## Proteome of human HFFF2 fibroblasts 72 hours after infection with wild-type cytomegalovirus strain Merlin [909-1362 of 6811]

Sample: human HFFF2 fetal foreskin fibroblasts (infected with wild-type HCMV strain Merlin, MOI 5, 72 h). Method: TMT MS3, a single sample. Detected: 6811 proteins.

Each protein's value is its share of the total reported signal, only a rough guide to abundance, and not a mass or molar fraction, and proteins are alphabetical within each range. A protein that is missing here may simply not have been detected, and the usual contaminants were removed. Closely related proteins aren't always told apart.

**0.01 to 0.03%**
- AACS, Acetoacetyl-CoA synthetase
- ABCF2, ATP-binding cassette sub-family F member 2
- ACAD9, Complex I assembly factor ACAD9, mitochondrial
- ACADVL, Very long-chain specific acyl-CoA dehydrogenase, mitochondrial
- ACOX1, Peroxisomal acyl-coenzyme A oxidase 1
- ACTR1A, Alpha-centractin
- ACTR1B, Beta-centractin
- ADPRS, ADP-ribosylhydrolase ARH3
- AGL, Glycogen debranching enzyme
- AIFM1, Apoptosis-inducing factor 1, mitochondrial
- AIMP1, Aminoacyl tRNA synthase complex-interacting multifunctional protein 1
- AK2, Adenylate kinase 2, mitochondrial
- AKAP13, A-kinase anchor protein 13
- ALDH3A2, Aldehyde dehydrogenase family 3 member A2
- ALDH7A1, Alpha-aminoadipic semialdehyde dehydrogenase
- ALYREF, THO complex subunit 4
- ANKRD17, Ankyrin repeat domain-containing protein 17
- ANXA3, Annexin A3
- ANXA7, Annexin A7
- APEH, Acylamino-acid-releasing enzyme
- ARFGEF1, Brefeldin A-inhibited guanine nucleotide-exchange protein 1
- ARHGAP1, Rho GTPase-activating protein 1
- ARHGEF7, Rho guanine nucleotide exchange factor 7
- ARMT1, Damage-control phosphatase ARMT1
- ARPC2, Actin-related protein 2/3 complex subunit 2
- ASS1, Argininosuccinate synthase
- ATP1B3, Sodium/potassium-transporting ATPase subunit beta-3
- ATP2B1, Plasma membrane calcium-transporting ATPase 1
- ATP5IF1, ATPase inhibitor, mitochondrial
- ATP5PD, ATP synthase peripheral stalk subunit d, mitochondrial
- ATP5PF, ATP synthase peripheral stalk subunit F6, mitochondrial
- ATP6V1C1, V-type proton ATPase subunit C 1
- ATP6V1E1, V-type proton ATPase subunit E 1
- BCLAF1, Bcl-2-associated transcription factor 1
- BICD2, Protein bicaudal D homolog 2
- BIRC6, Dual E2 ubiquitin-conjugating enzyme/E3 ubiquitin-protein ligase BIRC6
- BLMH, Bleomycin hydrolase
- BLVRB, Flavin reductase (NADPH)
- BPNT1, 3'(2'),5'-bisphosphate nucleotidase 1
- BTF3, Transcription factor BTF3
- CAPNS1, Calpain small subunit 1
- CAT, Catalase
- CAV1, Caveolin-1
- CAVIN3, Caveolae-associated protein 3
- CCAR1, Cell division cycle and apoptosis regulator protein 1
- CCN1, CCN family member 1
- CD44, CD44 antigen
- CD55, Complement decay-accelerating factor
- CDC42BPB, Serine/threonine-protein kinase MRCK beta
- CEBPZ, CCAAT/enhancer-binding protein zeta
- CELF1, CUGBP Elav-like family member 1
- CEMIP2, Cell surface hyaluronidase CEMIP2
- CENPF, Centromere protein F
- CERT1, Ceramide transfer protein
- CFL2, Cofilin-2
- CHCHD3, MICOS complex subunit MIC19
- CHD1, Chromodomain-helicase-DNA-binding protein 1
- CHMP1B, Charged multivesicular body protein 1b
- CHMP4B, Charged multivesicular body protein 4b
- CIAPIN1, Anamorsin
- CIP2A, Protein CIP2A
- CLCC1, Chloride channel CLIC-like protein 1
- CLTA, Clathrin light chain A
- CLTB, Clathrin light chain B
- CLUH, Clustered mitochondria protein homolog
- CMPK1, UMP-CMP kinase
- CNN2, Calponin-2
- CNN3, Calponin-3
- COG3, Conserved oligomeric Golgi complex subunit 3
- COG4, Conserved oligomeric Golgi complex subunit 4
- COL6A2, Collagen alpha-2(VI) chain
- COPG2, Coatomer subunit gamma-2
- CORO1A, Coronin-1A
- CORO1B, Coronin-1B
- CPSF7, Cleavage and polyadenylation specificity factor subunit 7
- CRABP2, Cellular retinoic acid-binding protein 2
- CRK, Adapter molecule crk
- CUL1, Cullin-1
- CUL2, Cullin-2
- CUL5, Cullin-5
- CUX1, Homeobox protein cut-like 1
- CYB5R3, NADH-cytochrome b5 reductase 3
- DBI, Acyl-CoA-binding protein
- DBNL, Drebrin-like protein
- DDOST, Dolichyl-diphosphooligosaccharide--protein glycosyltransferase 48 kDa subunit
- DDX18, ATP-dependent RNA helicase DDX18
- DDX20, Probable ATP-dependent RNA helicase DDX20
- DDX23, Probable ATP-dependent RNA helicase DDX23
- DECR1, 2,4-dienoyl-CoA reductase [(3E)-enoyl-CoA-producing], mitochondrial
- DEK, Protein DEK
- DERA, Deoxyribose-phosphate aldolase
- DHX30, ATP-dependent RNA helicase DHX30
- DLAT, Dihydrolipoyllysine-residue acetyltransferase component of pyruvate dehydrogenase complex, mitochondrial
- DLST, Dihydrolipoyllysine-residue succinyltransferase component of 2-oxoglutarate dehydrogenase complex, mitochondrial
- DNAJB11, DnaJ homolog subfamily B member 11
- DNAJC8, DnaJ homolog subfamily C member 8
- DOCK5, Dedicator of cytokinesis protein 5
- DOCK9, Dedicator of cytokinesis protein 9
- DPYSL3, Dihydropyrimidinase-related protein 3
- DTYMK, Thymidylate kinase
- DYNC1I2, Cytoplasmic dynein 1 intermediate chain 2
- DYNC1LI2, Cytoplasmic dynein 1 light intermediate chain 2
- DYNLL1, Dynein light chain 1, cytoplasmic
- EBNA1BP2, Probable rRNA-processing protein EBP2
- ECHS1, Enoyl-CoA hydratase, mitochondrial
- EEF1A2, Elongation factor 1-alpha 2
- EHBP1, EH domain-binding protein 1
- EIF2AK2, Interferon-induced, double-stranded RNA-activated protein kinase
- EIF2AK4, eIF-2-alpha kinase GCN2
- EIF2B1, Translation initiation factor eIF2B subunit alpha
- EIF2B3, Translation initiation factor eIF2B subunit gamma
- EIF3G, Eukaryotic translation initiation factor 3 subunit G
- EIF3H, Eukaryotic translation initiation factor 3 subunit H
- EIF4H, Eukaryotic translation initiation factor 4H
- ELAC2, Zinc phosphodiesterase ELAC protein 2
- ELMO2, Engulfment and cell motility protein 2
- ENAH, Protein enabled homolog
- EP300, Histone acetyltransferase p300
- EPHX1, Epoxide hydrolase 1
- EPS15, Epidermal growth factor receptor substrate 15
- ERC1, ELKS/Rab6-interacting/CAST family member 1
- ERO1A, ERO1-like protein alpha
- ESD, S-formylglutathione hydrolase
- EXOSC10, Exosome complex component 10
- FAM114A1, Protein NOXP20
- FAM120A, Constitutive coactivator of PPAR-gamma-like protein 1
- FBL, rRNA 2'-O-methyltransferase fibrillarin
- FDPS, Farnesyl pyrophosphate synthase
- FECH, Ferrochelatase, mitochondrial
- FHL1, Four and a half LIM domains protein 1
- FHOD1, FH1/FH2 domain-containing protein 1
- FKBP15, FK506-binding protein 15
- FKBP8, Peptidyl-prolyl cis-trans isomerase FKBP8
- FKBP9, Peptidyl-prolyl cis-trans isomerase FKBP9
- FLOT2, Flotillin-2
- FNDC3A, Fibronectin type-III domain-containing protein 3A
- FRYL, Protein furry homolog-like
- FTSJ3, pre-rRNA 2'-O-ribose RNA methyltransferase FTSJ3
- FUS, RNA-binding protein FUS
- G3BP2, Ras GTPase-activating protein-binding protein 2
- GBE1, 1,4-alpha-glucan-branching enzyme
- GBF1, Golgi-specific brefeldin A-resistance guanine nucleotide exchange factor 1
- GBP1, Guanylate-binding protein 1
- GFM1, Elongation factor G, mitochondrial
- GFPT2, Glutamine--fructose-6-phosphate aminotransferase [isomerizing] 2
- GFUS, GDP-L-fucose synthase
- GGH, Gamma-glutamyl hydrolase
- GIGYF2, GRB10-interacting GYF protein 2
- GLS, Glutaminase kidney isoform, mitochondrial
- GLUL, Glutamine synthetase
- GNPDA1, Glucosamine-6-phosphate deaminase 1
- GOLGA2, Golgin subfamily A member 2
- GPS1, COP9 signalosome complex subunit 1
- GSTK1, Glutathione S-transferase kappa 1
- GTF3C1, General transcription factor 3C polypeptide 1
- GTPBP4, GTP-binding protein 4
- H1-4, Histone H1.4
- HAGH, Hydroxyacylglutathione hydrolase, mitochondrial
- HDAC1, Histone deacetylase 1
- HDGF, Hepatoma-derived growth factor
- HDGFL2, Hepatoma-derived growth factor-related protein 2
- HECTD1, E3 ubiquitin-protein ligase HECTD1
- HEXA, Beta-hexosaminidase subunit alpha
- HIBCH, 3-hydroxyisobutyryl-CoA hydrolase, mitochondrial
- HIP1, Huntingtin-interacting protein 1
- HM13, Signal peptide peptidase
- HNRNPA3, Heterogeneous nuclear ribonucleoprotein A3
- HNRNPH1, Heterogeneous nuclear ribonucleoprotein H
- HNRNPUL1, Heterogeneous nuclear ribonucleoprotein U-like protein 1
- HOOK3, Protein Hook homolog 3
- HP1BP3, Heterochromatin protein 1-binding protein 3
- HSD17B12, Very-long-chain 3-oxoacyl-CoA reductase
- HSDL2, Hydroxysteroid dehydrogenase-like protein 2
- HSPA2, Heat shock-related 70 kDa protein 2
- IGF2BP2, Insulin-like growth factor 2 mRNA-binding protein 2
- IK, Protein Red
- ILF2, Interleukin enhancer-binding factor 2
- INA, Alpha-internexin
- ITGA5, Integrin alpha-5
- JPT2, Jupiter microtubule associated homolog 2
- KHDRBS1, KH domain-containing, RNA-binding, signal transduction-associated protein 1
- KIAA1217, Sickle tail protein homolog
- KIF2A, Kinesin-like protein KIF2A
- KIFC1, Kinesin-like protein KIFC1
- KNTC1, Kinetochore-associated protein 1
- KPNA2, Importin subunit alpha-1
- LGALS3, Galectin-3
- LMAN1, Protein ERGIC-53
- LRBA, Lipopolysaccharide-responsive and beige-like anchor protein
- LSG1, Large subunit GTPase 1 homolog
- LTN1, E3 ubiquitin-protein ligase listerin
- LUC7L, Putative RNA-binding protein Luc7-like 1
- LUC7L3, Luc7-like protein 3
- LYAR, Cell growth-regulating nucleolar protein
- M6PR, Cation-dependent mannose-6-phosphate receptor
- MACROH2A1, Core histone macro-H2A.1
- MAD1L1, Mitotic spindle assembly checkpoint protein MAD1
- MAN2A1, Alpha-mannosidase 2
- MAP4K4, Mitogen-activated protein kinase kinase kinase kinase 4
- MAPK3, Mitogen-activated protein kinase 3
- MAPRE1, Microtubule-associated protein RP/EB family member 1
- MAPRE2, Microtubule-associated protein RP/EB family member 2
- MARK3, MAP/microtubule affinity-regulating kinase 3
- MAT2A, S-adenosylmethionine synthase isoform type-2
- MCAM, Cell surface glycoprotein MUC18
- MCM4, DNA replication licensing factor MCM4
- ME1, NADP-dependent malic enzyme
- MLEC, Malectin
- MPDZ, Multiple PDZ domain protein
- MRE11, Double-strand break repair protein MRE11
- MTAP, S-methyl-5'-thioadenosine phosphorylase
- MTDH, Protein LYRIC
- MTHFD1L, Monofunctional C1-tetrahydrofolate synthase, mitochondrial
- MTOR, Serine/threonine-protein kinase mTOR
- MTPN, Myotrophin
- MVD, Diphosphomevalonate decarboxylase
- MYDGF, Myeloid-derived growth factor
- MYL6B, Myosin light chain 6B
- MYO1E, Unconventional myosin-Ie
- MYO9B, Unconventional myosin-IXb
- NAA25, N-alpha-acetyltransferase 25, NatB auxiliary subunit
- NANS, N-acetylneuraminate-9-phosphate synthase
- NAP1L1, Nucleosome assembly protein 1-like 1
- NAPG, Gamma-soluble NSF attachment protein
- NEXN, Nexilin
- NF1, Neurofibromin
- NHERF1, Na(+)/H(+) exchange regulatory cofactor NHE-RF1
- NIBAN2, Protein Niban 2
- NNMT, Nicotinamide N-methyltransferase
- NOL6, Nucleolar protein 6
- NOP58, Nucleolar protein 58
- NPLOC4, Nuclear protein localization protein 4 homolog
- NQO1, NAD(P)H dehydrogenase [quinone] 1
- NRDC, Nardilysin
- NSDHL, Sterol-4-alpha-carboxylate 3-dehydrogenase, decarboxylating
- NSUN2, RNA cytosine C(5)-methyltransferase NSUN2
- NT5DC1, 5'-nucleotidase domain-containing protein 1
- NUCB1, Nucleobindin-1
- NUDCD1, NudC domain-containing protein 1
- NUFIP2, FMR1-interacting protein NUFIP2
- NUP160, Nuclear pore complex protein Nup160
- NUP188, Nucleoporin NUP188
- NUP50, Nuclear pore complex protein Nup50
- NUP88, Nuclear pore complex protein Nup88
- NUTF2, Nuclear transport factor 2
- NXF1, Nuclear RNA export factor 1
- OCRL, Inositol polyphosphate 5-phosphatase OCRL
- OPA1, Dynamin-like GTPase OPA1, mitochondrial
- OPTN, Optineurin
- OTUB1, Ubiquitin thioesterase OTUB1
- OXCT1, Succinyl-CoA:3-ketoacid coenzyme A transferase 1, mitochondrial
- OXSR1, Serine/threonine-protein kinase OSR1
- PACSIN2, Protein kinase C and casein kinase substrate in neurons protein 2
- PAICS, Bifunctional phosphoribosylaminoimidazole carboxylase/phosphoribosylaminoimidazole succinocarboxamide synthetase
- PAPSS1, Bifunctional 3'-phosphoadenosine 5'-phosphosulfate synthase 1
- PARP4, Protein mono-ADP-ribosyltransferase PARP4
- PBRM1, Protein polybromo-1
- PCM1, Pericentriolar material 1 protein
- PCYOX1, Prenylcysteine oxidase 1
- PDLIM7, PDZ and LIM domain protein 7
- PDS5A, Sister chromatid cohesion protein PDS5 homolog A
- PDXDC1, Pyridoxal-dependent decarboxylase domain-containing protein 1
- PES1, Pescadillo homolog
- PFKL, ATP-dependent 6-phosphofructokinase, liver type
- PFN2, Profilin-2
- PGM2, Phosphopentomutase
- PI4K2A, Phosphatidylinositol 4-kinase type 2-alpha
- PITPNB, Phosphatidylinositol transfer protein beta isoform
- PLBD2, Putative phospholipase B-like 2
- PLCG1, 1-phosphatidylinositol 4,5-bisphosphate phosphodiesterase gamma-1
- PML, Protein PML
- PMPCA, Mitochondrial-processing peptidase subunit alpha
- PMPCB, Mitochondrial-processing peptidase subunit beta
- PNN, Pinin
- PPID, Peptidyl-prolyl cis-trans isomerase D
- PPP1R18, Phostensin
- PPP1R7, Protein phosphatase 1 regulatory subunit 7
- PPP5C, Serine/threonine-protein phosphatase 5
- PRDX3, Thioredoxin-dependent peroxide reductase, mitochondrial
- PRDX5, Peroxiredoxin-5, mitochondrial
- PRKAR2A, cAMP-dependent protein kinase type II-alpha regulatory subunit
- PRKCA, Protein kinase C alpha type
- PRP4K, Serine/threonine-protein kinase PRP4 homolog
- PRPF19, Pre-mRNA-processing factor 19
- PRPS2, Ribose-phosphate pyrophosphokinase 2
- PRRC1, Protein PRRC1
- PSIP1, PC4 and SFRS1-interacting protein
- PSMA3, Proteasome subunit alpha type-3
- PSMB6, Proteasome subunit beta type-6
- PSMD4, 26S proteasome non-ATPase regulatory subunit 4
- PSMD5, 26S proteasome non-ATPase regulatory subunit 5
- PSMD6, 26S proteasome non-ATPase regulatory subunit 6
- PSME2, Proteasome activator complex subunit 2
- PSPC1, Paraspeckle component 1
- PTK2, Focal adhesion kinase 1
- PTMA, Prothymosin alpha
- PTPN1, Tyrosine-protein phosphatase non-receptor type 1
- PTPN23, Tyrosine-protein phosphatase non-receptor type 23
- PURA, Transcriptional activator protein Pur-alpha
- PXN, Paxillin
- RAB11FIP5, Rab11 family-interacting protein 5
- RAB13, Ras-related protein Rab-13
- RAB18, Ras-related protein Rab-18
- RAB2A, Ras-related protein Rab-2A
- RAB3GAP2, Rab3 GTPase-activating protein non-catalytic subunit
- RAB8A, Ras-related protein Rab-8A
- RABEP1, Rab GTPase-binding effector protein 1
- RALY, RNA-binding protein Raly
- RANBP1, Ran-specific GTPase-activating protein
- RANBP6, Ran-binding protein 6
- RANGAP1, Ran GTPase-activating protein 1
- RAP1B, Ras-related protein Rap-1b
- RAP1GDS1, Rap1 GTPase-GDP dissociation stimulator 1
- RB1, Retinoblastoma-associated protein
- RBBP4, Histone-binding protein RBBP4
- RBBP6, E3 ubiquitin-protein ligase RBBP6
- RBM12, RNA-binding protein 12
- RBM28, RNA-binding protein 28
- RBM39, RNA-binding protein 39
- RBM4B, RNA-binding protein 4B
- RCC2, Protein RCC2
- RNF40, E3 ubiquitin-protein ligase BRE1B
- RPAP3, RNA polymerase II-associated protein 3
- RPL36, Large ribosomal subunit protein eL36
- RPL37A, Large ribosomal subunit protein eL43
- RPS21, Small ribosomal subunit protein eS21
- RPS23, Small ribosomal subunit protein uS12
- RPS24, Small ribosomal subunit protein eS24
- RPS25, Small ribosomal subunit protein eS25
- RPS26, Small ribosomal subunit protein eS26
- RPS27, Small ribosomal subunit protein eS27
- RPS28, Small ribosomal subunit protein eS28
- RPS5, Small ribosomal subunit protein uS7
- RPS6KA3, Ribosomal protein S6 kinase alpha-3
- RPSA, Small ribosomal subunit protein uS2
- RRM1, Ribonucleoside-diphosphate reductase large subunit
- RSU1, Ras suppressor protein 1
- RTF1, RNA polymerase-associated protein RTF1 homolog
- S100A11, Protein S100-A11
- SAFB2, Scaffold attachment factor B2
- SART1, U4/U6.U5 tri-snRNP-associated protein 1
- SART3, Spliceosome associated factor 3, U4/U6 recycling protein
- SCARB2, Lysosome membrane protein 2
- SCFD1, Sec1 family domain-containing protein 1
- SCP2, Sterol carrier protein 2
- SCRN1, Secernin-1
- SEC63, Translocation protein SEC63 homolog
- SET, Protein SET
- SH3KBP1, SH3 domain-containing kinase-binding protein 1
- SKIC3, Superkiller complex protein 3
- SLC16A3, Monocarboxylate transporter 4
- SLC25A12, Electrogenic aspartate/glutamate antiporter SLC25A12, mitochondrial
- SLC25A24, Mitochondrial adenyl nucleotide antiporter SLC25A24
- SLC25A6, ADP/ATP translocase 3
- SMAP1, Stromal membrane-associated protein 1
- SMTN, Smoothelin
- SNRNP70, U1 small nuclear ribonucleoprotein 70 kDa
- SNX1, Sorting nexin-1
- SNX9, Sorting nexin-9
- SOD1, Superoxide dismutase [Cu-Zn]
- SOD2, Superoxide dismutase [Mn], mitochondrial
- SPART, Spartin
- SRP9, Signal recognition particle 9 kDa protein
- SRPRB, Signal recognition particle receptor subunit beta
- SRRM2, Serine/arginine repetitive matrix protein 2
- SRSF1, Serine/arginine-rich splicing factor 1
- SRSF3, Serine/arginine-rich splicing factor 3
- SRSF9, Serine/arginine-rich splicing factor 9
- STAG2, Cohesin subunit SA-2
- STAT3, Signal transducer and activator of transcription 3
- STAU1, Double-stranded RNA-binding protein Staufen homolog 1
- STK10, Serine/threonine-protein kinase 10
- STT3B, Dolichyl-diphosphooligosaccharide--protein glycosyltransferase subunit STT3B
- STXBP3, Syntaxin-binding protein 3
- SUCLA2, Succinate--CoA ligase [ADP-forming] subunit beta, mitochondrial
- SUCLG2, Succinate--CoA ligase [GDP-forming] subunit beta, mitochondrial
- SUPV3L1, ATP-dependent RNA helicase SUPV3L1, mitochondrial
- SYMPK, Symplekin
- SYNE3, Nesprin-3
- TAF15, TATA-binding protein-associated factor 2N
- TAOK1, Serine/threonine-protein kinase TAO1
- TBC1D23, TBC1 domain family member 23
- TBL3, Transducin beta-like protein 3
- TCERG1, Transcription elongation regulator 1
- TDRD7, Tudor domain-containing protein 7
- TFAM, Transcription factor A, mitochondrial
- TFG, Protein TFG
- TGFBI, Transforming growth factor-beta-induced protein ig-h3
- THOC2, THO complex subunit 2
- TM9SF3, Transmembrane 9 superfamily member 3
- TMED10, Transmembrane emp24 domain-containing protein 10
- TMEM214, Transmembrane protein 214
- TMEM43, Transmembrane protein 43
- TMF1, TATA element modulatory factor
- TMOD3, Tropomodulin-3
- TMPO, Lamina-associated polypeptide 2, isoform alpha
- TOMM40, Mitochondrial import receptor subunit TOM40 homolog
- TP53I3, Quinone oxidoreductase PIG3
- TPD52L2, Tumor protein D54
- TPX2, Targeting protein for Xklp2
- TRA2B, Transformer-2 protein homolog beta
- TRIM33, E3 ubiquitin-protein ligase TRIM33
- TRIO, Triple functional domain protein
- TRIP12, E3 ubiquitin-protein ligase TRIP12
- TRMT10C, tRNA methyltransferase 10 homolog C
- TRNT1, CCA tRNA nucleotidyltransferase 1, mitochondrial
- TSFM, Elongation factor Ts, mitochondrial
- TUBB2A, Tubulin beta-2A chain
- TUBB6, Tubulin beta-6 chain
- TXLNA, Alpha-taxilin
- TXNDC12, Thioredoxin domain-containing protein 12
- U2AF2, Splicing factor U2AF 65 kDa subunit
- U2SURP, U2 snRNP-associated SURP motif-containing protein
- UBAP2L, Ubiquitin-associated protein 2-like
- UBE2L3, Ubiquitin-conjugating enzyme E2 L3
- UBE4B, Ubiquitin conjugation factor E4 B
- UBTF, Nucleolar transcription factor 1
- UFD1, Ubiquitin recognition factor in ER-associated degradation protein 1
- UL104, Portal protein from Human cytomegalovirus
- UL132, Envelope glycoprotein UL132 from Human cytomegalovirus
- UL135, Protein UL135 from Human cytomegalovirus
- UL47, Inner tegument protein from Human cytomegalovirus
- UMPS, Uridine 5'-monophosphate synthase
- UPF2, Regulator of nonsense transcripts 2
- UQCRC1, Cytochrome b-c1 complex subunit 1, mitochondrial
- UQCRC2, Cytochrome b-c1 complex subunit 2, mitochondrial
- US24, Tegument protein US24 from Human cytomegalovirus
- USP24, Ubiquitin carboxyl-terminal hydrolase 24
- USP8, Ubiquitin carboxyl-terminal hydrolase 8
- UTP20, Small subunit processome component 20 homolog
- VAC14, Protein VAC14 homolog
- VASP, Vasodilator-stimulated phosphoprotein
- VAT1, Synaptic vesicle membrane protein VAT-1 homolog
- VCPIP1, Deubiquitinating protein VCPIP1
- VDAC3, Non-selective voltage-gated ion channel VDAC3
- VPS18, Vacuolar protein sorting-associated protein 18 homolog
- VPS29, Vacuolar protein sorting-associated protein 29
- VPS4B, Vacuolar protein sorting-associated protein 4B
- WASHC4, WASH complex subunit 4
- WASHC5, WASH complex subunit 5
- WDHD1, WD repeat and HMG-box DNA-binding protein 1
- WDR44, WD repeat-containing protein 44
- WFS1, Wolframin
- XPNPEP1, Xaa-Pro aminopeptidase 1
- XRN2, 5'-3' exoribonuclease 2
- YBX3, Y-box-binding protein 3
- YLPM1, YLP motif-containing protein 1
- YTHDF2, YTH domain-containing family protein 2
- YWHAB, 14-3-3 protein beta/alpha
- YWHAG, 14-3-3 protein gamma
- YWHAH, 14-3-3 protein eta
- ZC3HAV1, Zinc finger CCCH-type antiviral protein 1
- ZMPSTE24, CAAX prenyl protease 1 homolog
- ZYX, Zyxin